Streptomyces coelicolor SCO7321 – PPM-type phosphatase domain-containing protein

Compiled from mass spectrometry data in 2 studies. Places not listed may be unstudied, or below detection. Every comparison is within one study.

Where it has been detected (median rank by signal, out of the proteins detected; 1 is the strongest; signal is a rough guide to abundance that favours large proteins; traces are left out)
* cultured cells	rank 1000 of 2000 (1 study)

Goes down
* strain 8H1B vs wild type [Streptomyces coelicolor colonies grown on SFM agar]: quantified only in Wild type (n=3)
* strain 9H1B vs wild type [Streptomyces coelicolor colonies grown on SFM agar]: quantified only in Wild type (n=3)